## Salmo salar hspa8 Heat shock cognate 70 kDa protein [B5DFX7]

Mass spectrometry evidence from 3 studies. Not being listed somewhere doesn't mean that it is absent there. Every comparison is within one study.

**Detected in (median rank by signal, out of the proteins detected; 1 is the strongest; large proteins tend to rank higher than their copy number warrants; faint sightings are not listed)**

* medulla oblongata | no. 190 of 9100 (1 study)
* optic tectum | no. 200 of 9400 (1 study)
* pituitary gland | no. 210 of 9400 (1 study)
* telencephalon | no. 210 of 9700 (1 study)
* cerebellum | no. 220 of 9300 (1 study)
* foodcrust | no. 45 of 190 (1 study)
* skin mucus | no. 220 of 860 (1 study)